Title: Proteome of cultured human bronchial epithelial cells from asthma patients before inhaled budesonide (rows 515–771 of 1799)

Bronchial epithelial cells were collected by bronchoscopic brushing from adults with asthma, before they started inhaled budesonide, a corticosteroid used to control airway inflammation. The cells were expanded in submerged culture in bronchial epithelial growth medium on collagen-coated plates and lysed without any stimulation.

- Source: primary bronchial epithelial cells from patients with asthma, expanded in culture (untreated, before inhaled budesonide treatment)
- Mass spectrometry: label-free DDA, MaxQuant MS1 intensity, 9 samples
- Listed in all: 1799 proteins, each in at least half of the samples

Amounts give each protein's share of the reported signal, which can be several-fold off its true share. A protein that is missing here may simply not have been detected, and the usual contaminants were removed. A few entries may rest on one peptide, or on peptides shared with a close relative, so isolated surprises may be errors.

PCNA (Proliferating cell nuclear antigen) [P12004]: 0.018%, seen in 8 of 9; OXSR1 (Serine/threonine-protein kinase OSR1) [O95747]: 0.018%; CHCHD3 (MICOS complex subunit MIC19) [Q9NX63]: 0.018%; UBAP2L (Ubiquitin-associated protein 2-like) [Q14157]: 0.018%, seen in 8 of 9; GLUL (Glutamine synthetase) [P15104]: 0.018%, seen in 7 of 9; ANP32B (Acidic leucine-rich nuclear phosphoprotein 32 family member B) [Q92688]: 0.018%, seen in 8 of 9; SSBP1 (Single-stranded DNA-binding protein, mitochondrial) [Q04837]: 0.018%; HSD17B4 (Peroxisomal multifunctional enzyme type 2) [P51659]: 0.018%; DBI (Acyl-CoA-binding protein) [P07108]: 0.017%; SLK (STE20-like serine/threonine-protein kinase) [Q9H2G2]: 0.017%, seen in 8 of 9; ACTR2 (Actin-related protein 2) [P61160]: 0.017%; EIF6 (Eukaryotic translation initiation factor 6) [P56537]: 0.017%; PRMT5 (Protein arginine N-methyltransferase 5) [O14744]: 0.017%; HNRNPL (Heterogeneous nuclear ribonucleoprotein L) [P14866]: 0.017%; CAPZA1 (F-actin-capping protein subunit alpha-1) [P52907]: 0.017%, seen in 8 of 9; DLD (Dihydrolipoyl dehydrogenase, mitochondrial) [P09622]: 0.017%; RPL17 (Large ribosomal subunit protein uL22) [P18621]: 0.017%, seen in 7 of 9; LTA4H (Leukotriene A-4 hydrolase) [P09960]: 0.017%, seen in 8 of 9.
SUGT1 (Protein SGT1 homolog) [Q9Y2Z0]: 0.017%; ECH1 (Delta(3,5)-Delta(2,4)-dienoyl-CoA isomerase, mitochondrial) [Q13011]: 0.017%; TJP2 (Tight junction protein 2) [Q9UDY2]: 0.017%; EIF4G2 (Eukaryotic translation initiation factor 4 gamma 2) [P78344]: 0.017%; RANGAP1 (Ran GTPase-activating protein 1) [P46060]: 0.017%; TPD52 (Tumor protein D52) [P55327]: 0.017%; VAPB (Vesicle-associated membrane protein-associated protein B/C) [O95292]: 0.017%, seen in 7 of 9; AKR1C2 (Aldo-keto reductase family 1 member C2) [P52895]: 0.017%; MTAP (S-methyl-5'-thioadenosine phosphorylase) [Q13126]: 0.016%; CAPN1 (Calpain-1 catalytic subunit) [P07384]: 0.016%; YARS1 (Tyrosine--tRNA ligase, cytoplasmic) [P54577]: 0.016%; SRSF1 (Serine/arginine-rich splicing factor 1) [Q07955]: 0.016%, seen in 7 of 9; PSMC1 (26S proteasome regulatory subunit 4) [P62191]: 0.016%; PCNP (PEST proteolytic signal-containing nuclear protein) [Q8WW12]: 0.016%; PDE4D (3',5'-cyclic-AMP phosphodiesterase 4D) [Q08499]: 0.016%, seen in 8 of 9; HARS1 (Histidine--tRNA ligase, cytoplasmic) [P12081]: 0.016%; PPP6R2 (Serine/threonine-protein phosphatase 6 regulatory subunit 2) [O75170]: 0.016%, seen in 5 of 9; NUTF2 (Nuclear transport factor 2) [P61970]: 0.016%.
SRSF4 (Serine/arginine-rich splicing factor 4) [Q08170]: 0.016%, seen in 6 of 9; G3BP2 (Ras GTPase-activating protein-binding protein 2) [Q9UN86]: 0.016%; UBE2V2 (Ubiquitin-conjugating enzyme E2 variant 2) [Q15819]: 0.016%; NACA (Nascent polypeptide-associated complex subunit alpha) [Q13765]: 0.016%, seen in 8 of 9; BLK (Tyrosine-protein kinase Blk) [P51451]: 0.016%, seen in 6 of 9; ETFA (Electron transfer flavoprotein subunit alpha, mitochondrial) [P13804]: 0.016%; PTGR1 (Prostaglandin reductase 1) [Q14914]: 0.016%, seen in 8 of 9; SEC61B (Protein transport protein Sec61 subunit beta) [P60468]: 0.016%, seen in 5 of 9; IPO5 (Importin-5) [O00410]: 0.016%; MBNL1 (Muscleblind-like protein 1) [Q9NR56]: 0.016%; PTGES3 (Prostaglandin E synthase 3) [Q15185]: 0.016%; VAMP3 (Vesicle-associated membrane protein 3) [Q15836]: 0.016%; CAPRIN1 (Caprin-1) [Q14444]: 0.016%, seen in 8 of 9; PKP3 (Plakophilin-3) [Q9Y446]: 0.016%, seen in 8 of 9; NCKAP1 (Nck-associated protein 1) [Q9Y2A7]: 0.016%; KATNAL2 (Katanin p60 ATPase-containing subunit A-like 2) [Q8IYT4]: 0.015%, seen in 8 of 9; NIBAN2 (Protein Niban 2) [Q96TA1]: 0.015%; MYO1C (Unconventional myosin-Ic) [O00159]: 0.015%.
CRYBG1 (Beta/gamma crystallin domain-containing protein 1) [Q9Y4K1]: 0.015%; RAB10 (Ras-related protein Rab-10) [P61026]: 0.015%, seen in 7 of 9; PSMC2 (26S proteasome regulatory subunit 7) [P35998]: 0.015%; ATP5F1D (ATP synthase F(1) complex subunit delta, mitochondrial) [P30049]: 0.015%; EHD4 (EH domain-containing protein 4) [Q9H223]: 0.015%; TES (Testin) [Q9UGI8]: 0.015%, seen in 8 of 9; TARDBP (TAR DNA-binding protein 43) [Q13148]: 0.015%; COX5A (Cytochrome c oxidase subunit 5A, mitochondrial) [P20674]: 0.015%, seen in 8 of 9; EFHD2 (EF-hand domain-containing protein D2) [Q96C19]: 0.015%; PSME1 (Proteasome activator complex subunit 1) [Q06323]: 0.015%, seen in 8 of 9; HINT1 (Adenosine 5'-monophosphoramidase HINT1) [P49773]: 0.015%, seen in 7 of 9; SLC7A5 (Large neutral amino acids transporter small subunit 1) [Q01650]: 0.015%; ARPC5 (Actin-related protein 2/3 complex subunit 5) [O15511]: 0.015%; CCAR2 (Cell cycle and apoptosis regulator protein 2) [Q8N163]: 0.015%; DHX9 (ATP-dependent RNA helicase A) [Q08211]: 0.015%; CKAP5 (Cytoskeleton-associated protein 5) [Q14008]: 0.015%; DNAJB1 (DnaJ homolog subfamily B member 1) [P25685]: 0.015%, seen in 7 of 9; DBNL (Drebrin-like protein) [Q9UJU6]: 0.015%.
FAM3C (Protein FAM3C) [Q92520]: 0.015%, seen in 8 of 9; UGDH (UDP-glucose 6-dehydrogenase) [O60701]: 0.014%, seen in 7 of 9; HACD2 (Very-long-chain (3R)-3-hydroxyacyl-CoA dehydratase 2) [Q6Y1H2]: 0.014%, seen in 8 of 9; DCTN2 (Dynactin subunit 2) [Q13561]: 0.014%; HNRNPF (Heterogeneous nuclear ribonucleoprotein F) [P52597]: 0.014%, seen in 8 of 9; GORASP2 (Golgi reassembly-stacking protein 2) [Q9H8Y8]: 0.014%; TNC (Tenascin) [P24821]: 0.014%; SFXN1 (Sideroflexin-1) [Q9H9B4]: 0.014%; MAN2A2 (Alpha-mannosidase 2x) [P49641]: 0.014%, seen in 6 of 9; SRP14 (Signal recognition particle 14 kDa protein) [P37108]: 0.014%, seen in 8 of 9; MATR3 (Matrin-3) [P43243]: 0.014%; TBCB (Tubulin-folding cofactor B) [Q99426]: 0.014%; GLUD1/GLUD2 (Glutamate dehydrogenase 1, mitochondrial) [P00367]: 0.014%; SPATS2L (SPATS2-like protein) [Q9NUQ6]: 0.014%; HNRNPH3 (Heterogeneous nuclear ribonucleoprotein H3) [P31942]: 0.014%; OLA1 (Obg-like ATPase 1) [Q9NTK5]: 0.014%; ALDH3A1 (Aldehyde dehydrogenase, dimeric NADP-preferring) [P30838]: 0.014%, seen in 8 of 9; DHCR7 (7-dehydrocholesterol reductase) [Q9UBM7]: 0.014%.
ITGB6 (Integrin beta-6) [P18564]: 0.014%, seen in 8 of 9; STRAP (Serine-threonine kinase receptor-associated protein) [Q9Y3F4]: 0.014%; KTN1 (Kinectin) [Q86UP2]: 0.014%; PML (Protein PML) [P29590]: 0.014%, seen in 7 of 9; PSMA7/PSMA8 (Proteasome subunit alpha type-7) [O14818]: 0.014%; PRKDC (DNA-dependent protein kinase catalytic subunit) [P78527]: 0.014%; RAC1 (Ras-related C3 botulinum toxin substrate 1) [P63000]: 0.014%, seen in 8 of 9; PAK2 (Serine/threonine-protein kinase PAK 2) [Q13177]: 0.013%; MVD (Diphosphomevalonate decarboxylase) [P53602]: 0.013%; RAB35 (Ras-related protein Rab-35) [Q15286]: 0.013%; TUBB3 (Tubulin beta-3 chain) [Q13509]: 0.013%, seen in 8 of 9; PSMA5 (Proteasome subunit alpha type-5) [P28066]: 0.013%; MISP (Mitotic interactor and substrate of PLK1) [Q8IVT2]: 0.013%; JPT1 (Jupiter microtubule associated homolog 1) [Q9UK76]: 0.013%; CAPNS1 (Calpain small subunit 1) [P04632]: 0.013%, seen in 8 of 9; PCMT1 (Protein-L-isoaspartate(D-aspartate) O-methyltransferase) [P22061]: 0.013%, seen in 8 of 9; TOLLIP (Toll-interacting protein) [Q9H0E2]: 0.013%, seen in 8 of 9; NOP2 (28S rRNA (cytosine(4447)-C(5))-methyltransferase) [P46087]: 0.013%.
EIF3F (Eukaryotic translation initiation factor 3 subunit F) [O00303]: 0.013%; PSMD3 (26S proteasome non-ATPase regulatory subunit 3) [O43242]: 0.013%; ALDH18A1 (Delta-1-pyrroline-5-carboxylate synthase) [P54886]: 0.013%; CERT1 (Ceramide transfer protein) [Q9Y5P4]: 0.013%, seen in 8 of 9; DDOST (Dolichyl-diphosphooligosaccharide--protein glycosyltransferase 48 kDa subunit) [P39656]: 0.013%; TOR1AIP1 (Torsin-1A-interacting protein 1) [Q5JTV8]: 0.013%; FAU (Ubiquitin-like FUBI-ribosomal protein eS30 fusion protein) [P62861]: 0.013%, seen in 8 of 9; PRPF19 (Pre-mRNA-processing factor 19) [Q9UMS4]: 0.013%; ACO2 (Aconitate hydratase, mitochondrial) [Q99798]: 0.013%, seen in 8 of 9; CCDC124 (Coiled-coil domain-containing protein 124) [Q96CT7]: 0.013%, seen in 7 of 9; CMPK1 (UMP-CMP kinase) [P30085]: 0.013%; U2AF2 (Splicing factor U2AF 65 kDa subunit) [P26368]: 0.013%; SLC3A2 (Amino acid transporter heavy chain SLC3A2) [P08195]: 0.013%; LMAN1 (Protein ERGIC-53) [P49257]: 0.013%; DECR1 (2,4-dienoyl-CoA reductase [(3E)-enoyl-CoA-producing], mitochondrial) [Q16698]: 0.013%, seen in 8 of 9; ERO1A (ERO1-like protein alpha) [Q96HE7]: 0.013%; SBDS (Ribosome maturation protein SBDS) [Q9Y3A5]: 0.013%; ALDH9A1 (4-trimethylaminobutyraldehyde dehydrogenase) [P49189]: 0.013%.
USP14 (Ubiquitin carboxyl-terminal hydrolase 14) [P54578]: 0.013%; IGF2BP2 (Insulin-like growth factor 2 mRNA-binding protein 2) [Q9Y6M1]: 0.013%; VAPA (Vesicle-associated membrane protein-associated protein A) [Q9P0L0]: 0.013%; KPNA3 (Importin subunit alpha-4) [O00505]: 0.013%, seen in 7 of 9; MAPRE1 (Microtubule-associated protein RP/EB family member 1) [Q15691]: 0.013%; YBX1 (Y-box-binding protein 1) [P67809]: 0.013%; ARF4 (ADP-ribosylation factor 4) [P18085]: 0.012%; IFI16 (Gamma-interferon-inducible protein 16) [Q16666]: 0.012%; ATP6V1E1 (V-type proton ATPase subunit E 1) [P36543]: 0.012%; LMNB1 (Lamin-B1) [P20700]: 0.012%; LGALS3 (Galectin-3) [P17931]: 0.012%; NOMO1 (BOS complex subunit NOMO1) [Q15155]: 0.012%; SF3B2 (Splicing factor 3B subunit 2) [Q13435]: 0.012%, seen in 8 of 9; SH3GLB1 (Endophilin-B1) [Q9Y371]: 0.012%; AP1B1 (AP-1 complex subunit beta-1) [Q10567]: 0.012%, seen in 8 of 9; NQO1 (NAD(P)H dehydrogenase [quinone] 1) [P15559]: 0.012%; RPS10/RPS10P5 (Small ribosomal subunit protein eS10) [P46783]: 0.012%; SF3B6 (Splicing factor 3B subunit 6) [Q9Y3B4]: 0.012%, seen in 8 of 9.
PALLD (Palladin) [Q8WX93]: 0.012%, seen in 8 of 9; CBR3 (Carbonyl reductase [NADPH] 3) [O75828]: 0.012%; RPL9 (Large ribosomal subunit protein uL6) [P32969]: 0.012%, seen in 8 of 9; AP2A1 (AP-2 complex subunit alpha-1) [O95782]: 0.012%; ARPC1B (Actin-related protein 2/3 complex subunit 1B) [O15143]: 0.012%, seen in 8 of 9; HMOX2 (Heme oxygenase 2) [P30519]: 0.012%; EIF3L (Eukaryotic translation initiation factor 3 subunit L) [Q9Y262]: 0.012%; STX7 (Syntaxin-7) [O15400]: 0.012%; TMED2 (Transmembrane emp24 domain-containing protein 2) [Q15363]: 0.012%; NASP (Nuclear autoantigenic sperm protein) [P49321]: 0.012%, seen in 8 of 9; CD99 (CD99 antigen) [P14209]: 0.012%; YTHDF2 (YTH domain-containing family protein 2) [Q9Y5A9]: 0.012%; HMGA2 (High mobility group protein HMGI-C) [P52926]: 0.012%; SF3A2 (Splicing factor 3A subunit 2) [Q15428]: 0.012%; EPHA2 (Ephrin type-A receptor 2) [P29317]: 0.012%, seen in 8 of 9; BCLAF1 (Bcl-2-associated transcription factor 1) [Q9NYF8]: 0.011%, seen in 7 of 9; SCP2 (Sterol carrier protein 2) [P22307]: 0.011%, seen in 8 of 9; VPS4B (Vacuolar protein sorting-associated protein 4B) [O75351]: 0.011%.
SNRPD3 (Small nuclear ribonucleoprotein Sm D3) [P62318]: 0.011%; ZC3HAV1 (Zinc finger CCCH-type antiviral protein 1) [Q7Z2W4]: 0.011%; APMAP (Adipocyte plasma membrane-associated protein) [Q9HDC9]: 0.011%, seen in 8 of 9; PSAT1 (Phosphoserine aminotransferase) [Q9Y617]: 0.011%; FTH1 (Ferritin heavy chain) [P02794]: 0.011%, seen in 8 of 9; EIF3E (Eukaryotic translation initiation factor 3 subunit E) [P60228]: 0.011%; AK4 (Adenylate kinase 4, mitochondrial) [P27144]: 0.011%; ALDH7A1 (Alpha-aminoadipic semialdehyde dehydrogenase) [P49419]: 0.011%; SRI (Sorcin) [P30626]: 0.011%; OAT (Ornithine aminotransferase, mitochondrial) [P04181]: 0.011%; IDH3A (Isocitrate dehydrogenase [NAD] subunit alpha, mitochondrial) [P50213]: 0.011%; SNRPE (Small nuclear ribonucleoprotein E) [P62304]: 0.011%, seen in 8 of 9; ATAD3A (ATPase family AAA domain-containing protein 3A) [Q9NVI7]: 0.011%; SCFD1 (Sec1 family domain-containing protein 1) [Q8WVM8]: 0.011%; MAT2A (S-adenosylmethionine synthase isoform type-2) [P31153]: 0.011%; FDPS (Farnesyl pyrophosphate synthase) [P14324]: 0.011%, seen in 8 of 9; EIF5B (Eukaryotic translation initiation factor 5B) [O60841]: 0.011%, seen in 8 of 9; APEX1 (DNA repair nuclease/redox regulator APEX1) [P27695]: 0.011%.
PFN2 (Profilin-2) [P35080]: 0.011%, seen in 8 of 9; TMOD3 (Tropomodulin-3) [Q9NYL9]: 0.011%; NPEPPS (Puromycin-sensitive aminopeptidase) [P55786]: 0.01%; TMPO (Lamina-associated polypeptide 2, isoforms beta/gamma) [P42167]: 0.01%, seen in 8 of 9; IFIT3 (Interferon-induced protein with tetratricopeptide repeats 3) [O14879]: 0.01%, seen in 7 of 9; EGFR (Epidermal growth factor receptor) [P00533]: 0.01%; TRIM16 (Tripartite motif-containing protein 16) [O95361]: 0.01%; RAP1GDS1 (Rap1 GTPase-GDP dissociation stimulator 1) [P52306]: 0.01%; UQCRC2 (Cytochrome b-c1 complex subunit 2, mitochondrial) [P22695]: 0.01%, seen in 8 of 9; RRAS (Ras-related protein R-Ras) [P10301]: 0.01%; PDAP1 (28 kDa heat- and acid-stable phosphoprotein) [Q13442]: 0.01%; PTMS (Parathymosin) [P20962]: 0.01%, seen in 7 of 9; SNCA (Alpha-synuclein) [P37840]: 0.01%; TOP1 (DNA topoisomerase 1) [P11387]: 0.01%; HNRNPR (Heterogeneous nuclear ribonucleoprotein R) [O43390]: 0.01%; PTPN11 (Tyrosine-protein phosphatase non-receptor type 11) [Q06124]: 0.01%; TMED9 (Transmembrane emp24 domain-containing protein 9) [Q9BVK6]: 0.0099%, seen in 8 of 9; SLC1A5 (Neutral amino acid transporter B(0)) [Q15758]: 0.0099%.
FARSA (Phenylalanine--tRNA ligase alpha subunit) [Q9Y285]: 0.0099%, seen in 8 of 9; TMX1 (Thioredoxin-related transmembrane protein 1) [Q9H3N1]: 0.0099%, seen in 8 of 9; QARS1 (Glutamine--tRNA ligase) [P47897]: 0.0098%; LAP3 (Cytosol aminopeptidase) [P28838]: 0.0098%; RECQL (ATP-dependent DNA helicase Q1) [P46063]: 0.0098%; DNM1L (Dynamin-1-like protein) [O00429]: 0.0098%; EHD1 (EH domain-containing protein 1) [Q9H4M9]: 0.0098%, seen in 8 of 9; RBMS2/RBMS1 (RNA-binding motif, single-stranded-interacting protein 2) [Q15434]: 0.0098%; RNPEP (Aminopeptidase B) [Q9H4A4]: 0.0098%; CHMP5 (Charged multivesicular body protein 5) [Q9NZZ3]: 0.0097%, seen in 7 of 9; FXR1/FXR2 (RNA-binding protein FXR1) [P51114]: 0.0097%; ILF2 (Interleukin enhancer-binding factor 2) [Q12905]: 0.0097%, seen in 8 of 9; LUC7L2/FMC1 (Putative RNA-binding protein Luc7-like 2) [Q9Y383]: 0.0097%, seen in 8 of 9; YTHDF3 (YTH domain-containing family protein 3) [Q7Z739]: 0.0097%; GSS (Glutathione synthetase) [P48637]: 0.0096%; PPA1 (Inorganic pyrophosphatase) [Q15181]: 0.0096%, seen in 8 of 9; ESYT1 (Extended synaptotagmin-1) [Q9BSJ8]: 0.0096%; USP5 (Ubiquitin carboxyl-terminal hydrolase 5) [P45974]: 0.0096%.
REEP5 (Receptor expression-enhancing protein 5) [Q00765]: 0.0095%; GANAB (Neutral alpha-glucosidase AB) [Q14697]: 0.0095%, seen in 8 of 9; GOT1 (Aspartate aminotransferase, cytoplasmic) [P17174]: 0.0095%, seen in 8 of 9; RAB2A (Ras-related protein Rab-2A) [P61019]: 0.0095%, seen in 8 of 9; ARHGDIA (Rho GDP-dissociation inhibitor 1) [P52565]: 0.0095%, seen in 7 of 9; CAND1 (Cullin-associated NEDD8-dissociated protein 1) [Q86VP6]: 0.0094%; GCN1 (Stalled ribosome sensor GCN1) [Q92616]: 0.0094%; EIF3D (Eukaryotic translation initiation factor 3 subunit D) [O15371]: 0.0093%; LETM1 (Mitochondrial proton/calcium exchanger protein) [O95202]: 0.0093%; PPP1R18 (Phostensin) [Q6NYC8]: 0.0093%; CHMP2B (Charged multivesicular body protein 2b) [Q9UQN3]: 0.0093%; PABPN1/BCL2L2 (Polyadenylate-binding protein 2) [Q86U42]: 0.0093%; SNU13 (NHP2-like protein 1) [P55769]: 0.0093%; CARS1 (Cysteine--tRNA ligase, cytoplasmic) [P49589]: 0.0092%; CDK1 (Cyclin-dependent kinase 1) [P06493]: 0.0092%, seen in 8 of 9; PPP3CA (Protein phosphatase 3 catalytic subunit alpha) [Q08209]: 0.0092%; PAFAH1B3 (Platelet-activating factor acetylhydrolase IB subunit alpha1) [Q15102]: 0.0092%; CORO1C (Coronin-1C) [Q9ULV4]: 0.0091%.
CYFIP1/CYFIP2 (Cytoplasmic FMR1-interacting protein 1) [Q7L576]: 0.0091%; TWF1 (Twinfilin-1) [Q12792]: 0.0091%; WARS1 (Tryptophan--tRNA ligase, cytoplasmic) [P23381]: 0.0091%, seen in 8 of 9; SMTN (Smoothelin) [P53814]: 0.0091%, seen in 8 of 9; TOMM40 (Mitochondrial import receptor subunit TOM40 homolog) [O96008]: 0.0091%; PSMD5 (26S proteasome non-ATPase regulatory subunit 5) [Q16401]: 0.0091%; KPNA1 (Importin subunit alpha-5) [P52294]: 0.009%, seen in 8 of 9; PSMB4 (Proteasome subunit beta type-4) [P28070]: 0.009%, seen in 5 of 9; PSMB5 (Proteasome subunit beta type-5) [P28074]: 0.009%, seen in 8 of 9; RPS17 (Small ribosomal subunit protein eS17) [P08708]: 0.0089%, seen in 8 of 9; PPP1CA (Serine/threonine-protein phosphatase PP1-alpha catalytic subunit) [P62136]: 0.0089%, seen in 8 of 9; VAMP8 (Vesicle-associated membrane protein 8) [Q9BV40]: 0.0089%, seen in 8 of 9; SLC25A24 (Mitochondrial adenyl nucleotide antiporter SLC25A24) [Q6NUK1]: 0.0088%; CHMP2A (Charged multivesicular body protein 2a) [O43633]: 0.0088%; HLA-A (HLA class I histocompatibility antigen, A alpha chain) [P04439]: 0.0088%, seen in 7 of 9; REXO2 (Oligoribonuclease, mitochondrial) [Q9Y3B8]: 0.0088%; UFM1 (Ubiquitin-fold modifier 1) [P61960]: 0.0088%, seen in 8 of 9; SNRPA (U1 small nuclear ribonucleoprotein A) [P09012]: 0.0088%.
BAIAP2L1 (BAR/IMD domain-containing adapter protein 2-like 1) [Q9UHR4]: 0.0088%; EIF2S2 (Eukaryotic translation initiation factor 2 subunit 2) [P20042]: 0.0087%; UPF1 (Regulator of nonsense transcripts 1) [Q92900]: 0.0087%; CCAR1 (Cell division cycle and apoptosis regulator protein 1) [Q8IX12]: 0.0087%, seen in 8 of 9; ETHE1 (Persulfide dioxygenase ETHE1, mitochondrial) [O95571]: 0.0087%.